PS P-36:3

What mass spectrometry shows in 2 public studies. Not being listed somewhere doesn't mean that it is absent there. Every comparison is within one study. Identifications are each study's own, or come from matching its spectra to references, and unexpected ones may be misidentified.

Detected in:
  frontal cortex (Homo sapiens)	1 study
  gastrocnemius muscle (Rattus norvegicus)	1 study
  skeletal muscle (vastus lateralis) (Rattus norvegicus)	1 study
  liver (Rattus norvegicus)	1 study
  brown adipose tissue (Rattus norvegicus)	1 study

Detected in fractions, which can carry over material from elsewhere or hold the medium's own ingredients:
  frontal cortex, extracellular vesicles (Homo sapiens)	1 study